== Probable oxidoreductase (PA4889) in Pseudomonas aeruginosa ==

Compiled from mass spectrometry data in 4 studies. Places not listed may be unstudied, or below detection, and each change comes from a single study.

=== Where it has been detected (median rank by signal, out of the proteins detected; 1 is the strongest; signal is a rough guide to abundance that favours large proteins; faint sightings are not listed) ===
• cultured cells (Pseudomonas aeruginosa with Pseudomonas phage phiKZ); #1500 of 3300 (1 study)
• cultured cells; #1400 of 2800 (3 studies, 1300 to 1400)
• cultured cells (Pseudomonas aeruginosa with Pseudomonas phage WCHPA-P1); #1900 of 3400 (1 study)